## Compounds identified in the feet of adult mice (Mus musculus)

Feet from adult laboratory mice were processed with the same food metabolomics workflow as the food samples. Extracts were analysed by untargeted liquid chromatography–tandem mass spectrometry, and compounds were named by matching fragment spectra to reference libraries.

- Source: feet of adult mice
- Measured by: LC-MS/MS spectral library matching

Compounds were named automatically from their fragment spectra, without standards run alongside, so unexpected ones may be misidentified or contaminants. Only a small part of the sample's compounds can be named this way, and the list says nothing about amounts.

Phenylalanine; Riboflavin; Tryptophan; Tyrosine; Urocanic acid.

Urocanic acid is made from histidine in the outer layer of the skin, where it absorbs ultraviolet light, so it fits a sample made up mostly of skin and underlying tissue.